**NDUFA4L2 – NADH dehydrogenase [ubiquinone] 1 alpha subcomplex subunit 4-like 2 in Homo sapiens**

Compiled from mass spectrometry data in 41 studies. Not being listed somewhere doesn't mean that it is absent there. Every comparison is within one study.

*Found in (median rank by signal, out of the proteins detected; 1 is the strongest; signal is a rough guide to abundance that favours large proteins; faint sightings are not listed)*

• pheochromocytoma cells — #510 of 3600 (1 study)
• anterior lens capsule — #760 of 5500 (1 study)
• retina — #590 of 2100 (1 study)
• Merkel cell carcinoma xenograft tumor (Homo sapiens with Mus musculus) — #1500 of 11000 (1 study)
• synovial fibroblasts — #950 of 4100 (2 studies, 680 to 1200)
• cardiac fibroblasts — #1400 of 3900 (1 study)
• oral squamous cell carcinoma — #1700 of 4600 (1 study)
• epidermis — #1300 of 2600 (1 study)
• amnion — #1200 of 2100 (1 study)
• PeTa cells — #1600 of 3700 (1 study)
• bone marrow mesenchymal stromal cells — #1900 of 4800 (2 studies, 1100 to 2600)
• paraganglioma — #1600 of 3500 (1 study)
• melanoma — #2600 of 7300 (1 study)
• synovial membrane — #2500 of 7000 (1 study)
• coronary artery smooth muscle cells — #2000 of 3800 (1 study)
• skin — #2400 of 5200 (1 study)
• muscle-tendon tissue — #1900 of 3000 (1 study)
• RCC4 cells — #2800 of 6300 (1 study)
• ovarian tumor — #3300 of 8900 (1 study)
• thoracic aorta — #3000 of 6800 (1 study)
• articular chondrocytes — #3300 of 7200 (1 study)
• head and neck squamous cell carcinoma tumor — #3800 of 9200 (1 study)
• pancreatic tumor — #3700 of 7600 (1 study)
• esophagus — #3300 of 6000 (1 study)
• carotid atherosclerotic plaque — #2900 of 4400 (1 study)
• pleura — #3500 of 5500 (1 study)
• midbrain organoids — #3900 of 6300 (1 study)
• lung tumor — #4100 of 6800 (2 studies, 3800 to 4400)
• cerebral organoids — #4500 of 7800 (1 study)
• LNCaP cells — #4400 of 6300 (1 study)
• Jurkat cells — #4800 of 7700 (2 studies, 3300 to 6300)
• kidney tubular epithelial cells — #5500 of 9200 (1 study)

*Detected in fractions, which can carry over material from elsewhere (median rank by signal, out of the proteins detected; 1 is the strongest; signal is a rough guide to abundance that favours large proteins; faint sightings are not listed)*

• cerebral cortex, microvessels — #1600 of 6100 (1 study)

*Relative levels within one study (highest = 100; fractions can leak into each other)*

• TANOUE cells 100, Kasumi-9 cells 37, COG-LL-402h cells 36, Kasumi-2 cells 35, down to PEER cells 14

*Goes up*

• bleomycin (60 ug/mL, 72 h) vs DMSO control, in human A549 lung adenocarcinoma cells: 1.6× (n=5)
• CAVIN1 knockdown vs non-targeting control siRNA, in human HT-29 colorectal adenocarcinoma cells: 2.4× (n=6)
• squamous cell carcinoma vs adenocarcinoma, in early-stage non-small cell lung cancer tumours: 1.8× (n=32)
• large cell neuroendocrine carcinoma vs adenocarcinoma, in early-stage non-small cell lung cancer tumours: 1.6× (n=10)
• IFN-γ (48 h) vs no IFN-γ, both with PTP4A1 siRNA, in human NCI-H1944 lung adenocarcinoma cells: 1.8× (n=3)
• 10 µM TBBPA vs DMSO (4 days), in in vitro differentiated human SGBS adipocytes: 2.8× (n=4)
• 10 µM TCBPA vs DMSO (4 days), in in vitro differentiated human SGBS adipocytes: 3.8× (n=4)
• 10 µM TBBPA vs DMSO (8 days), in in vitro differentiated human SGBS adipocytes: 2× (n=4)
• 10 µM TCBPA vs DMSO (8 days), in in vitro differentiated human SGBS adipocytes: 5.5× (n=4)

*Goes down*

• development group (neonates and infants) vs children and adults, in brain microvessels isolated from post-mortem human cortex: 2.1× (n=10)
• 10 µM TBBPS vs DMSO (4 days), in in vitro differentiated human SGBS adipocytes: 1.7× (n=4)

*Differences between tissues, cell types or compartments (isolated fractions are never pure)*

• isolated cerebral vessels vs bulk cortical tissue, in cortical brain tissue of healthy adult humans: quantified only in Isolated vessels (n=4)
• fibroblast-like synoviocytes vs mesenchymal stromal cells, in Homo sapiens: 8.4× higher (n=5)